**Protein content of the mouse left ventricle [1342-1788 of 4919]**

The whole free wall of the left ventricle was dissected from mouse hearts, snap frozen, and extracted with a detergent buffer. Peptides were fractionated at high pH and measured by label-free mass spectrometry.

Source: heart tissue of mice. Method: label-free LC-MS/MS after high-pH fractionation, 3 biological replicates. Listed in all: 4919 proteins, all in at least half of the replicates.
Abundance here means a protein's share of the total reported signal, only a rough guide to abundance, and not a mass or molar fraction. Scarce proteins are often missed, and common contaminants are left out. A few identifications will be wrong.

1342. Fetub Fetuin-B | 55 ppm
1343. Rhot2 Mitochondrial Rho GTPase 2 | 55 ppm
1344. Cygb Cytoglobin | 55 ppm
1345. Bcap31 B-cell receptor-associated protein 31 | 55 ppm
1346. Phyh Phytanoyl-CoA dioxygenase, peroxisomal | 55 ppm
1347. Dut Deoxyuridine 5'-triphosphate nucleotidohydrolase | 55 ppm
1348. Mrps7 Small ribosomal subunit protein uS7m | 54 ppm
1349. Aldh1l2 Mitochondrial 10-formyltetrahydrofolate dehydrogenase | 54 ppm
1350. Rad23b UV excision repair protein RAD23 homolog B | 54 ppm
1351. Sgcg Gamma-sarcoglycan | 54 ppm
1352. Acp1 Low molecular weight phosphotyrosine protein phosphatase | 54 ppm
1353. Atpaf1 ATP synthase mitochondrial F1 complex assembly factor 1 | 54 ppm
1354. Snx5 Sorting nexin-5 | 54 ppm
1355. Pank4 4'-phosphopantetheine phosphatase | 54 ppm
1356. Khsrp Far upstream element-binding protein 2 | 54 ppm
1357. Hmbs Porphobilinogen deaminase | 54 ppm
1358. Appl1 DCC-interacting protein 13-alpha | 54 ppm
1359. Atp1b3 Sodium/potassium-transporting ATPase subunit beta-3 | 54 ppm
1360. Stom Stomatin | 54 ppm
1361. Nit1 Deaminated glutathione amidase | 53 ppm
1362. Stat3 Signal transducer and activator of transcription 3 | 53 ppm
1363. Sacm1l Phosphatidylinositol-3-phosphatase SAC1 | 53 ppm
1364. Npepl1 Probable aminopeptidase NPEPL1 | 53 ppm
1365. Adh1 Alcohol dehydrogenase 1 | 53 ppm
1366. Gpcpd1 Glycerophosphocholine phosphodiesterase GPCPD1 | 53 ppm
1367. Eml2 Echinoderm microtubule-associated protein-like 2 | 53 ppm
1368. Gadd45gip1 Large ribosomal subunit protein mL64 | 53 ppm
1369. Chchd7 Coiled-coil-helix-coiled-coil-helix domain-containing protein 7 | 53 ppm
1370. Mrps5 Small ribosomal subunit protein uS5m | 53 ppm
1371. Stk39 STE20/SPS1-related proline-alanine-rich protein kinase | 53 ppm
1372. Cse1l Exportin-2 | 53 ppm
1373. Tmco3 Transmembrane and coiled-coil domain-containing protein 3 | 53 ppm
1374. Rdh13 Retinol dehydrogenase 13 | 52 ppm
1375. Serpinf2 Alpha-2-antiplasmin | 52 ppm
1376. Atl2 Atlastin-2 | 52 ppm
1377. Oxsr1 Serine/threonine-protein kinase OSR1 | 52 ppm
1378. Dnajc11 DnaJ homolog subfamily C member 11 | 52 ppm
1379. Hectd1 HECT domain containing 1 | 52 ppm
1380. Clic5 Chloride intracellular channel protein 5 | 52 ppm
1381. Ogt UDP-N-acetylglucosamine--peptide N-acetylglucosaminyltransferase 110 kDa subunit | 52 ppm
1382. Mrpl2 Large ribosomal subunit protein uL2m | 52 ppm
1383. Gda Guanine deaminase | 52 ppm
1384. Rras Ras-related protein R-Ras | 52 ppm
1385. Prpf19 Pre-mRNA-processing factor 19 | 52 ppm
1386. Fbxo40 F-box only protein 40 | 52 ppm
1387. Abhd14b abhydrolase domain containing 14b | 52 ppm
1388. Lnpep Leucyl-cystinyl aminopeptidase | 52 ppm
1389. Lrba LPS-responsive beige-like anchor | 52 ppm
1390. Dctn3 Dynactin subunit 3 | 51 ppm
1391. Dnajc8 DnaJ homolog subfamily C member 8 | 51 ppm
1392. Tomm40 Mitochondrial import receptor subunit TOM40 homolog | 51 ppm
1393. Lrp1 low density lipoprotein receptor-related protein 1 | 51 ppm
1394. Farsa Phenylalanine--tRNA ligase alpha subunit | 51 ppm
1395. Gphn gephyrin | 51 ppm
1396. Psmb3 Proteasome subunit beta type-3 | 51 ppm
1397. Prodh Proline dehydrogenase 1, mitochondrial | 51 ppm
1398. L3hypdh Trans-L-3-hydroxyproline dehydratase | 51 ppm
1399. Pm20d2 Xaa-Arg dipeptidase | 51 ppm
1400. C8a Complement component C8 alpha chain | 51 ppm
1401. Mipep Mitochondrial intermediate peptidase | 51 ppm
1402. Purb Transcriptional regulator protein Pur-beta | 51 ppm
1403. Egfr Epidermal growth factor receptor | 51 ppm
1404. Cacybp Calcyclin-binding protein | 51 ppm
1405. Ddb1 DNA damage-binding protein 1 | 51 ppm
1406. Dhodh dihydroorotate dehydrogenase | 51 ppm
1407. Matr3 Matrin-3 | 50 ppm
1408. Nae1 NEDD8-activating enzyme E1 regulatory subunit | 50 ppm
1409. Nudt8 Mitochondrial coenzyme A diphosphatase NUDT8 | 50 ppm
1410. Cox7b Cytochrome c oxidase subunit 7B, mitochondrial | 50 ppm
1411. Rbbp7 Histone-binding protein RBBP7 | 50 ppm
1412. Mrpl47 Large ribosomal subunit protein uL29m | 50 ppm
1413. Septin8 Septin-8 | 50 ppm
1414. Pabpc1 Polyadenylate-binding protein 1 | 50 ppm
1415. Camk2g Calcium/calmodulin-dependent protein kinase type II subunit gamma | 50 ppm
1416. Mrps27 Small ribosomal subunit protein mS27 | 50 ppm
1417. Bckdk Branched-chain alpha-ketoacid dehydrogenase kinase | 50 ppm
1418. Gm43302 guanylate binding protein 6 | 50 ppm
1419. Mrpl13 Large ribosomal subunit protein uL13m | 50 ppm
1420. Ndufaf1 NADH dehydrogenase (ubiquinone) 1 alpha subcomplex, assembly factor 1 | 50 ppm
1421. Eif3d Eukaryotic translation initiation factor 3 subunit D | 50 ppm
1422. Mrpl9 Large ribosomal subunit protein bL9m | 49 ppm
1423. Btf3 Transcription factor BTF3 | 49 ppm
1424. Add1 Alpha-adducin | 49 ppm
1425. Plaa Phospholipase A-2-activating protein | 49 ppm
1426. Copb2 Coatomer subunit beta' | 49 ppm
1427. C8b Complement component C8 beta chain | 49 ppm
1428. Vamp3 Vesicle-associated membrane protein 3 | 49 ppm
1429. Lactb2 Endoribonuclease LACTB2 | 49 ppm
1430. Mcat Malonyl-CoA-acyl carrier protein transacylase, mitochondrial | 49 ppm
1431. Sec22b Vesicle-trafficking protein SEC22b | 49 ppm
1432. Strn3 Striatin-3 | 49 ppm
1433. Eif3f Eukaryotic translation initiation factor 3 subunit F | 49 ppm
1434. Popdc1 Popeye domain-containing protein 1 | 49 ppm
1435. Uqcc2 Ubiquinol-cytochrome c reductase complex assembly factor 2 | 49 ppm
1436. Mrpl24 Large ribosomal subunit protein uL24m | 49 ppm
1437. Slc27a1 Long-chain fatty acid transport protein 1 | 49 ppm
1438. Dhrs1 Dehydrogenase/reductase SDR family member 1 | 49 ppm
1439. Arhgap1 Rho GTPase activating protein 1 | 49 ppm
1440. Lrrc59 Leucine-rich repeat-containing protein 59 | 49 ppm
1441. Pafah1b2 Platelet-activating factor acetylhydrolase IB subunit alpha2 | 48 ppm
1442. Mri1 Methylthioribose-1-phosphate isomerase | 48 ppm
1443. Myoz2 Myozenin-2 | 48 ppm
1444. Acy3 N-acyl-aromatic-L-amino acid amidohydrolase (carboxylate-forming) | 48 ppm
1445. Mapk3 Mitogen-activated protein kinase 3 | 48 ppm
1446. Cspg4 Chondroitin sulfate proteoglycan 4 | 48 ppm
1447. Arpc5l Actin-related protein 2/3 complex subunit 5-like protein | 48 ppm
1448. ENSMUSG00000019797 RIKEN cDNA 1700021F05 gene | 48 ppm
1449. Ide insulin degrading enzyme | 48 ppm
1450. Pcyt1a Choline-phosphate cytidylyltransferase A | 47 ppm
1451. Cul1 Cullin-1 | 47 ppm
1452. Eif2a Eukaryotic translation initiation factor 2A | 47 ppm
1453. Fubp1 far upstream element (FUSE) binding protein 1 | 47 ppm
1454. Pdap1 28 kDa heat- and acid-stable phosphoprotein | 47 ppm
1455. Phldb1 Pleckstrin homology-like domain family B member 1 | 47 ppm
1456. Pfdn1 prefoldin 1 | 47 ppm
1457. Slc25a42 Mitochondrial coenzyme A transporter SLC25A42 | 47 ppm
1458. Gsr Glutathione reductase, mitochondrial | 47 ppm
1459. Ago2 Protein argonaute-2 | 47 ppm
1460. Ube2d3 Ubiquitin-conjugating enzyme E2 D3 | 47 ppm
1461. Mrpl50 Large ribosomal subunit protein mL50 | 47 ppm
1462. Usp15 Ubiquitin carboxyl-terminal hydrolase 15 | 47 ppm
1463. Golgb1 golgi autoantigen, golgin subfamily b, macrogolgin 1 | 47 ppm
1464. Nomo1 BOS complex subunit NOMO1 | 47 ppm
1465. Mtpn Myotrophin | 47 ppm
1466. Igf2r Cation-independent mannose-6-phosphate receptor | 47 ppm
1467. Mrpl53 Large ribosomal subunit protein mL53 | 47 ppm
1468. Copg1 Coatomer subunit gamma-1 | 46 ppm
1469. Copb1 Coatomer subunit beta | 46 ppm
1470. Dpp3 Dipeptidyl peptidase 3 | 46 ppm
1471. Tmod1 Tropomodulin-1 | 46 ppm
1472. Cisd2 CDGSH iron-sulfur domain-containing protein 2 | 46 ppm
1473. Ppp2r2a Serine/threonine-protein phosphatase 2A 55 kDa regulatory subunit B alpha isoform | 46 ppm
1474. Prune2 Protein prune homolog 2 | 46 ppm
1475. Btf3l4 Transcription factor BTF3 homolog 4 | 46 ppm
1476. Kank2 KN motif and ankyrin repeat domain-containing protein 2 | 46 ppm
1477. Yme1l1 ATP-dependent zinc metalloprotease YME1L1 | 46 ppm
1478. Slc16a1 Monocarboxylate transporter 1 | 46 ppm
1479. Hdgf Hepatoma-derived growth factor | 46 ppm
1480. Ank2 Ankyrin-2 | 46 ppm
1481. Gripap1 GRIP1-associated protein 1 | 46 ppm
1482. Serping1 Plasma protease C1 inhibitor | 46 ppm
1483. Tollip Toll-interacting protein | 45 ppm
1484. Cyb5b Cytochrome b5 type B | 45 ppm
1485. G3bp2 Ras GTPase-activating protein-binding protein 2 | 45 ppm
1486. Flot2 Flotillin-2 | 45 ppm
1487. Rdh14 Retinol dehydrogenase 14 | 45 ppm
1488. Fgf1 Fibroblast growth factor 1 | 45 ppm
1489. Gss Glutathione synthetase | 45 ppm
1490. Ehhadh Peroxisomal bifunctional enzyme | 45 ppm
1491. Supv3l1 ATP-dependent RNA helicase SUPV3L1, mitochondrial | 45 ppm
1492. Ppip5k2 diphosphoinositol pentakisphosphate kinase 2 | 45 ppm
1493. Celf2 CUGBP Elav-like family member 2 | 45 ppm
1494. Rap2c Ras-related protein Rap-2c | 45 ppm
1495. Srp54 Signal recognition particle subunit SRP54 | 44 ppm
1496. Thop1 thimet oligopeptidase 1 | 44 ppm
1497. Nedd8 Ubiquitin-like protein NEDD8 | 44 ppm
1498. Serpinb1a Leukocyte elastase inhibitor A | 44 ppm
1499. Prkcsh Glucosidase 2 subunit beta | 44 ppm
1500. Mrpl10 Large ribosomal subunit protein uL10m | 44 ppm
1501. Vbp1 Prefoldin subunit 3 | 44 ppm
1502. H2-Q10 H-2 class I histocompatibility antigen, Q10 alpha chain | 44 ppm
1503. Flot1 Flotillin-1 | 44 ppm
1504. Mpp1 55 kDa erythrocyte membrane protein | 44 ppm
1505. Set Protein SET | 44 ppm
1506. Mrpl4 Large ribosomal subunit protein uL4m | 44 ppm
1507. Snrpd2 Small nuclear ribonucleoprotein Sm D2 | 44 ppm
1508. Bag2 BAG family molecular chaperone regulator 2 | 44 ppm
1509. Lcp1 Plastin-2 | 44 ppm
1510. Ncam1 neural cell adhesion molecule 1 | 44 ppm
1511. Inppl1 Phosphatidylinositol 3,4,5-trisphosphate 5-phosphatase 2 | 44 ppm
1512. Vta1 Vacuolar protein sorting-associated protein VTA1 homolog | 43 ppm
1513. Nmt1 Glycylpeptide N-tetradecanoyltransferase 1 | 43 ppm
1514. Apob Apolipoprotein B-100 | 43 ppm
1515. Ppp2r5a Serine/threonine-protein phosphatase 2A 56 kDa regulatory subunit alpha isoform | 43 ppm
1516. Snx6 Sorting nexin-6 | 43 ppm
1517. Tmpo Lamina-associated polypeptide 2, isoforms alpha/zeta | 43 ppm
1518. Lypla2 Acyl-protein thioesterase 2 | 43 ppm
1519. Srsf6 Serine/arginine-rich splicing factor 6 | 43 ppm
1520. Aamdc Mth938 domain-containing protein | 43 ppm
1521. Mrps26 Small ribosomal subunit protein mS26 | 43 ppm
1522. Hmcn1 Hemicentin-1 | 43 ppm
1523. Cops5 COP9 signalosome complex subunit 5 | 43 ppm
1524. Mrpl45 Large ribosomal subunit protein mL45 | 43 ppm
1525. Rab11fip5 Rab11 family-interacting protein 5 | 43 ppm
1526. Rps27l Small ribosomal subunit protein eS27-like | 43 ppm
1527. Mrpl40 Large ribosomal subunit protein mL40 | 43 ppm
1528. Ppp1cb Serine/threonine-protein phosphatase PP1-beta catalytic subunit | 43 ppm
1529. Trnt1 CCA tRNA nucleotidyltransferase 1, mitochondrial | 43 ppm
1530. Aldh3a2 Aldehyde dehydrogenase family 3 member A2 | 43 ppm
1531. Ipo5 Importin-5 | 42 ppm
1532. Dazap1 DAZ-associated protein 1 | 42 ppm
1533. Ptms Parathymosin | 42 ppm
1534. Acad10 Acyl-CoA dehydrogenase family member 10 | 42 ppm
1535. FAM120A Constitutive coactivator of PPAR-gamma-like protein 1 | 42 ppm
1536. Abcb10 ATP-binding cassette sub-family B member 10, mitochondrial | 42 ppm
1537. Tbc1d4 TBC1 domain family, member 4 | 42 ppm
1538. Golga3 golgi autoantigen, golgin subfamily a, 3 | 42 ppm
1539. Cstb Cystatin-B | 42 ppm
1540. Rock1 Rho-associated protein kinase 1 | 42 ppm
1541. Lrrc47 leucine rich repeat containing 47 | 42 ppm
1542. Arpc5 Actin-related protein 2/3 complex subunit 5 | 42 ppm
1543. Nars asparaginyl-tRNA synthetase | 42 ppm
1544. Trip11 thyroid hormone receptor interactor 11 | 42 ppm
1545. Ufd1 Ubiquitin recognition factor in ER-associated degradation protein 1 | 42 ppm
1546. Dbnl Drebrin-like protein | 42 ppm
1547. Arpc4 Actin-related protein 2/3 complex subunit 4 | 42 ppm
1548. Spart Spartin | 42 ppm
1549. Gm45753 kallikrein B, plasma 1 | 42 ppm
1550. Tbcb Tubulin-folding cofactor B | 41 ppm
1551. Eps15l1 Epidermal growth factor receptor substrate 15-like 1 | 41 ppm
1552. Dnajc19 DnaJ (Hsp40) homolog, subfamily C, member 19 | 41 ppm
1553. Vps36 Vacuolar protein-sorting-associated protein 36 | 41 ppm
1554. Tuba1a Tubulin alpha-1A chain | 41 ppm
1555. Mrps28 Small ribosomal subunit protein bS1m | 41 ppm
1556. Capn1 Calpain-1 catalytic subunit | 41 ppm
1557. Esyt1 Extended synaptotagmin-1 | 41 ppm
1558. Ddx19a ATP-dependent RNA helicase DDX19A | 41 ppm
1559. Fus RNA-binding protein FUS | 41 ppm
1560. Gsk3b Glycogen synthase kinase-3 beta | 40 ppm
1561. Cbr2 Carbonyl reductase [NADPH] 2 | 40 ppm
1562. Itsn1 Intersectin-1 | 40 ppm
1563. Cd93 Complement component C1q receptor | 40 ppm
1564. Mrpl58 Large ribosomal subunit protein mL62 | 40 ppm
1565. Pycr3 Pyrroline-5-carboxylate reductase 3 | 40 ppm
1566. Rbm38/Rbm24 RNA-binding protein 38 | 40 ppm
1567. Srrt serrate RNA effector molecule homolog (Arabidopsis) | 40 ppm
1568. Isca1 Iron-sulfur cluster assembly 1 homolog, mitochondrial | 40 ppm
1569. Jpt1 Jupiter microtubule associated homolog 1 | 40 ppm
1570. Sh3bgrl3 SH3 domain-binding glutamic acid-rich-like protein 3 | 40 ppm
1571. Tubb6 Tubulin beta-6 chain | 40 ppm
1572. Gpx3 Glutathione peroxidase 3 | 40 ppm
1573. Pgm2 Phosphopentomutase | 40 ppm
1574. Grsf1 G-rich sequence factor 1 | 40 ppm
1575. Akr1e2 1,5-anhydro-D-fructose reductase | 40 ppm
1576. Cmc1 COX assembly mitochondrial protein homolog | 40 ppm
1577. Plek Pleckstrin | 40 ppm
1578. Guk1 Guanylate kinase | 39 ppm
1579. Clint1 clathrin interactor 1 | 39 ppm
1580. Ccdc141 Coiled-coil domain-containing protein 141 | 39 ppm
1581. H2-D1 H-2 class I histocompatibility antigen, D-B alpha chain | 39 ppm
1582. Ahcyl1 S-adenosylhomocysteine hydrolase-like protein 1 | 39 ppm
1583. Pfas Phosphoribosylformylglycinamidine synthase | 39 ppm
1584. Agps alkylglycerone phosphate synthase | 39 ppm
1585. Acaca Acetyl-CoA carboxylase 1 | 39 ppm
1586. Cmpk2 UMP-CMP kinase 2, mitochondrial | 39 ppm
1587. Elavl1 ELAV-like protein 1 | 39 ppm
1588. Romo1 Reactive oxygen species modulator 1 | 39 ppm
1589. Mcur1 Mitochondrial calcium uniporter regulator 1 | 39 ppm
1590. Stoml2 Stomatin-like protein 2, mitochondrial | 39 ppm
1591. Usp9x ubiquitin specific peptidase 9, X chromosome | 39 ppm
1592. Atxn2 ataxin 2 | 39 ppm
1593. Ankrd1 ankyrin repeat domain 1 (cardiac muscle) | 39 ppm
1594. Kank3 KN motif and ankyrin repeat domain-containing protein 3 | 39 ppm
1595. Pecam1 Platelet endothelial cell adhesion molecule | 39 ppm
1596. Ubl4a Ubiquitin-like protein 4A | 39 ppm
1597. Ptcd3 Small ribosomal subunit protein mS39 | 39 ppm
1598. Gstm5 Glutathione S-transferase Mu 5 | 38 ppm
1599. Lamtor3 Ragulator complex protein LAMTOR3 | 38 ppm
1600. Prrc2c Protein PRRC2C | 38 ppm
1601. Lhpp Phospholysine phosphohistidine inorganic pyrophosphate phosphatase | 38 ppm
1602. Scrn2 Secernin-2 | 38 ppm
1603. Parvb Beta-parvin | 38 ppm
1604. Impa2 Inositol monophosphatase 2 | 38 ppm
1605. Pxn paxillin | 38 ppm
1606. Ptgds Prostaglandin-H2 D-isomerase | 38 ppm
1607. Dhrs7c Dehydrogenase/reductase SDR family member 7C | 38 ppm
1608. Lrg1 leucine-rich alpha-2-glycoprotein 1 | 38 ppm
1609. Lifr Leukemia inhibitory factor receptor | 38 ppm
1610. Mat2b Methionine adenosyltransferase 2 subunit beta | 38 ppm
1611. Lin7c Protein lin-7 homolog C | 38 ppm
1612. Azgp1 Zinc-alpha-2-glycoprotein | 38 ppm
1613. Mycbp c-Myc-binding protein | 38 ppm
1614. Chmp2a Charged multivesicular body protein 2a | 38 ppm
1615. Tars2 Threonine--tRNA ligase, mitochondrial | 38 ppm
1616. Mcts1 Malignant T-cell-amplified sequence 1 | 38 ppm
1617. Pfdn5 Prefoldin subunit 5 | 38 ppm
1618. Cops7a COP9 signalosome complex subunit 7a | 38 ppm
1619. Ifit1 Antiviral innate immune response effector IFIT1 | 38 ppm
1620. Pnpo Pyridoxine-5'-phosphate oxidase | 38 ppm
1621. Srsf1 Serine/arginine-rich splicing factor 1 | 38 ppm
1622. Pfdn2 Prefoldin subunit 2 | 38 ppm
1623. Tjp2 Tight junction protein 2 | 37 ppm
1624. Srsf2 Serine/arginine-rich splicing factor 2 | 37 ppm
1625. Mterf2 Transcription termination factor 2, mitochondrial | 37 ppm
1626. Abracl ABRA C-terminal like | 37 ppm
1627. Pcyt2 Ethanolamine-phosphate cytidylyltransferase | 37 ppm
1628. Ndufb2 NADH dehydrogenase [ubiquinone] 1 beta subcomplex subunit 2, mitochondrial | 37 ppm
1629. Grn granulin | 37 ppm
1630. Fdxr NADPH:adrenodoxin oxidoreductase, mitochondrial | 37 ppm
1631. Tsg101 Tumor susceptibility gene 101 protein | 37 ppm
1632. Ssb Lupus La protein homolog | 37 ppm
1633. Erp29 Endoplasmic reticulum resident protein 29 | 37 ppm
1634. Tnks1bp1 182 kDa tankyrase-1-binding protein | 37 ppm
1635. Hhatl Protein-cysteine N-palmitoyltransferase HHAT-like protein | 37 ppm
1636. Hnrnpf Heterogeneous nuclear ribonucleoprotein F | 37 ppm
1637. Ppp3ca Protein phosphatase 3 catalytic subunit alpha | 37 ppm
1638. Sbds Ribosome maturation protein SBDS | 36 ppm
1639. QNG1 Queuosine 5'-phosphate N-glycosylase/hydrolase | 36 ppm
1640. Sgta Small glutamine-rich tetratricopeptide repeat-containing protein alpha | 36 ppm
1641. Rnpep Aminopeptidase B | 36 ppm
1642. Lmo7 LIM domain only 7 | 36 ppm
1643. Ilf3 Interleukin enhancer-binding factor 3 | 36 ppm
1644. Qki KH domain-containing RNA-binding protein QKI | 36 ppm
1645. Slc25a31 ADP/ATP translocase 4 | 36 ppm
1646. Rab2a Ras-related protein Rab-2A | 36 ppm
1647. Ruvbl2 RuvB-like 2 | 36 ppm
1648. Grb2 Growth factor receptor-bound protein 2 | 36 ppm
1649. Ccdc127 Coiled-coil domain-containing protein 127 | 36 ppm
1650. Ptbp1 Polypyrimidine tract-binding protein 1 | 36 ppm
1651. Denr Density-regulated protein | 36 ppm
1652. Atp6v1e1 V-type proton ATPase subunit E 1 | 36 ppm
1653. Lmnb2 lamin B2 | 36 ppm
1654. Galk1 Galactokinase | 36 ppm
1655. Arih1 E3 ubiquitin-protein ligase ARIH1 | 36 ppm
1656. Isoc1 Isochorismatase domain-containing protein 1 | 36 ppm
1657. Luc7l2 Putative RNA-binding protein Luc7-like 2 | 36 ppm
1658. Inpp5a Inositol polyphosphate-5-phosphatase A | 36 ppm
1659. Ccdc51 Mitochondrial potassium channel | 36 ppm
1660. Gcc2 GRIP and coiled-coil domain-containing protein 2 | 35 ppm
1661. Nap1l1 nucleosome assembly protein 1-like 1 | 35 ppm
1662. Pin1 Peptidyl-prolyl cis-trans isomerase NIMA-interacting 1 | 35 ppm
1663. Ephx1 Epoxide hydrolase 1 | 35 ppm
1664. Myo1c Unconventional myosin-Ic | 35 ppm
1665. Ggct Gamma-glutamylcyclotransferase | 35 ppm
1666. Galm Galactose mutarotase | 35 ppm
1667. Cstf2t Cleavage stimulation factor subunit 2 tau variant | 35 ppm
1668. Hgs HGF-regulated tyrosine kinase substrate | 35 ppm
1669. Sf3b2 Splicing factor 3B subunit 2 | 35 ppm
1670. Mrps6 Small ribosomal subunit protein bS6m | 35 ppm
1671. Mrps17 Small ribosomal subunit protein uS17m | 35 ppm
1672. Stat5b Signal transducer and activator of transcription 5B | 35 ppm
1673. Srp72 signal recognition particle 72 | 35 ppm
1674. Bicd2 Protein bicaudal D homolog 2 | 35 ppm
1675. Ufm1 Ubiquitin-fold modifier 1 | 35 ppm
1676. Prps1 Ribose-phosphate pyrophosphokinase 1 | 35 ppm
1677. Fadd FAS-associated death domain protein | 35 ppm
1678. Stx12 Syntaxin-12 | 35 ppm
1679. Triap1 TP53-regulated inhibitor of apoptosis 1 | 35 ppm
1680. Dnajc3 DnaJ homolog subfamily C member 3 | 35 ppm
1681. Mrps23 Small ribosomal subunit protein mS23 | 35 ppm
1682. Yars2 Tyrosine--tRNA ligase, mitochondrial | 35 ppm
1683. Fn1 Fibronectin | 35 ppm
1684. Chchd4 Mitochondrial intermembrane space import and assembly protein 40 | 35 ppm
1685. Hprt1 Hypoxanthine-guanine phosphoribosyltransferase | 35 ppm
1686. Pfn2 Profilin-2 | 34 ppm
1687. Arfgap2 ADP-ribosylation factor GTPase-activating protein 2 | 34 ppm
1688. Hook3 Protein Hook homolog 3 | 34 ppm
1689. Rab5a Ras-related protein Rab-5A | 34 ppm
1690. Itga1 Integrin alpha-1 | 34 ppm
1691. Dctn4 Dynactin subunit 4 | 34 ppm
1692. Ccdc47 PAT complex subunit CCDC47 | 34 ppm
1693. Ivns1abp Influenza virus NS1A-binding protein homolog | 34 ppm
1694. Plcd1 1-phosphatidylinositol 4,5-bisphosphate phosphodiesterase delta-1 | 34 ppm
1695. Ddx6 Probable ATP-dependent RNA helicase DDX6 | 34 ppm
1696. Cops6 COP9 signalosome complex subunit 6 | 34 ppm
1697. Bgn Biglycan | 34 ppm
1698. Mrpl19 Large ribosomal subunit protein bL19m | 34 ppm
1699. Actr1b Beta-centractin | 34 ppm
1700. Cpsf6 Cleavage and polyadenylation specificity factor subunit 6 | 34 ppm
1701. Itgb3 Integrin beta-3 | 34 ppm
1702. Gsta3 Glutathione S-transferase A3 | 33 ppm
1703. Ambp Protein AMBP | 33 ppm
1704. Tmem38a Trimeric intracellular cation channel type A | 33 ppm
1705. Dcn Decorin | 33 ppm
1706. Acyp1 Acylphosphatase-1 | 33 ppm
1707. Coa6 Cytochrome c oxidase assembly factor 6 homolog | 33 ppm
1708. Mydgf Myeloid-derived growth factor | 33 ppm
1709. Cpped1 Serine/threonine-protein phosphatase CPPED1 | 33 ppm
1710. Dlg1 Disks large homolog 1 | 33 ppm
1711. Spryd4 SPRY domain-containing protein 4 | 33 ppm
1712. Ap2b1 AP-2 complex subunit beta | 33 ppm
1713. Dnaja1 DnaJ homolog subfamily A member 1 | 33 ppm
1714. Sec23ip Sec23 interacting protein | 33 ppm
1715. Sec24c Sec24 related gene family, member C (S. cerevisiae) | 33 ppm
1716. Mup17 Major urinary protein 17 | 33 ppm
1717. Snrpd3 Small nuclear ribonucleoprotein Sm D3 | 33 ppm
1718. Myh15 myosin, heavy chain 15 | 33 ppm
1719. Eif5b Eukaryotic translation initiation factor 5B | 33 ppm
1720. Dyrk1a Dual specificity tyrosine-phosphorylation-regulated kinase 1A | 33 ppm
1721. Wnk1 Serine/threonine-protein kinase WNK1 | 33 ppm
1722. Mrc1 Macrophage mannose receptor 1 | 33 ppm
1723. Prkaa2 5'-AMP-activated protein kinase catalytic subunit alpha-2 | 33 ppm
1724. Grb14 Growth factor receptor-bound protein 14 | 33 ppm
1725. Ndufaf7 Protein arginine methyltransferase NDUFAF7, mitochondrial | 33 ppm
1726. Snap23 synaptosomal-associated protein 23 | 33 ppm
1727. Alpk3 Alpha-protein kinase 3 | 33 ppm
1728. C7 Complement component C7 | 33 ppm
1729. P4ha1 Prolyl 4-hydroxylase subunit alpha-1 | 32 ppm
1730. Rbmxl1 RNA binding motif protein, X-linked-like-1 | 32 ppm
1731. Shmt1 Serine hydroxymethyltransferase, cytosolic | 32 ppm
1732. Rbm3 RNA binding motif protein 3 | 32 ppm
1733. Eif3e Eukaryotic translation initiation factor 3 subunit E | 32 ppm
1734. Mia3 melanoma inhibitory activity 3 | 32 ppm
1735. Igbp1 Immunoglobulin-binding protein 1 | 32 ppm
1736. Cd151 CD151 antigen | 32 ppm
1737. Hypk huntingtin interacting protein K | 32 ppm
1738. Klc1 kinesin light chain 1 | 32 ppm
1739. Tubb1 Tubulin beta-1 chain | 32 ppm
1740. Camk1 Calcium/calmodulin-dependent protein kinase type 1 | 32 ppm
1741. Acly ATP citrate lyase | 32 ppm
1742. Gcn1 Stalled ribosome sensor GCN1 | 32 ppm
1743. Slc30a9 Proton-coupled zinc antiporter SLC30A9, mitochondrial | 32 ppm
1744. Srsf7 Serine/arginine-rich splicing factor 7 | 32 ppm
1745. Tfg Trk-fused gene | 32 ppm
1746. Atxn2l Ataxin-2-like protein | 32 ppm
1747. Afdn Afadin | 32 ppm
1748. Fermt3 Fermitin family homolog 3 | 32 ppm
1749. Dsg2 Desmoglein-2 | 32 ppm
1750. Uba3 NEDD8-activating enzyme E1 catalytic subunit | 32 ppm
1751. Mrpl49 Large ribosomal subunit protein mL49 | 32 ppm
1752. Pcbd2 Pterin-4-alpha-carbinolamine dehydratase 2 | 32 ppm
1753. Fasn Fatty acid synthase | 32 ppm
1754. Rab18 RAB18, member RAS oncogene family | 32 ppm
1755. Cavin3 Caveolae-associated protein 3 | 32 ppm
1756. Rufy1 RUN and FYVE domain-containing protein 1 | 32 ppm
1757. Lman2 Vesicular integral-membrane protein VIP36 | 32 ppm
1758. Abhd10 Palmitoyl-protein thioesterase ABHD10, mitochondrial | 32 ppm
1759. Trmt112 Multifunctional methyltransferase subunit TRM112-like protein | 32 ppm
1760. Ahnak2 AHNAK nucleoprotein 2 | 32 ppm
1761. Adck1 AarF domain-containing protein kinase 1 | 32 ppm
1762. Isg15 Ubiquitin-like protein ISG15 | 32 ppm
1763. Ears2 Nondiscriminating glutamyl-tRNA synthetase EARS2, mitochondrial | 32 ppm
1764. Plxnb2 Plexin-B2 | 32 ppm
1765. Cul3 Cullin-3 | 32 ppm
1766. Qrsl1 Glutamyl-tRNA(Gln) amidotransferase subunit A, mitochondrial | 31 ppm
1767. Cdc42bpb Serine/threonine-protein kinase MRCK beta | 31 ppm
1768. Ndufaf5 Arginine-hydroxylase NDUFAF5, mitochondrial | 31 ppm
1769. Mcam Cell surface glycoprotein MUC18 | 31 ppm
1770. Mrpl44 Large ribosomal subunit protein mL44 | 31 ppm
1771. Tmem65 Transmembrane protein 65 | 31 ppm
1772. Mtdh Protein LYRIC | 31 ppm
1773. Mrpl16 Large ribosomal subunit protein uL16m | 31 ppm
1774. Sf1 Splicing factor 1 | 31 ppm
1775. Mapre3 Microtubule-associated protein RP/EB family member 3 | 31 ppm
1776. Pals2 Protein PALS2 | 31 ppm
1777. Ube2v2 Ubiquitin-conjugating enzyme E2 variant 2 | 31 ppm
1778. Vps4a Vacuolar protein sorting-associated protein 4A | 31 ppm
1779. Gfer FAD-linked sulfhydryl oxidase ALR | 31 ppm
1780. Mapkapk2 MAP kinase-activated protein kinase 2 | 31 ppm
1781. Edf1 Endothelial differentiation-related factor 1 | 31 ppm
1782. Abcf2 ATP-binding cassette sub-family F member 2 | 31 ppm
1783. Tmx1 Thioredoxin-related transmembrane protein 1 | 31 ppm
1784. Cd300lg CMRF35-like molecule 9 | 31 ppm
1785. Mapk1 Mitogen-activated protein kinase 1 | 31 ppm
1786. Czib CXXC motif containing zinc binding protein | 31 ppm
1787. Pfkfb2 6-phosphofructo-2-kinase/fructose-2,6-biphosphatase 2 | 31 ppm
1788. Dnajb11 DnaJ homolog subfamily B member 11 | 31 ppm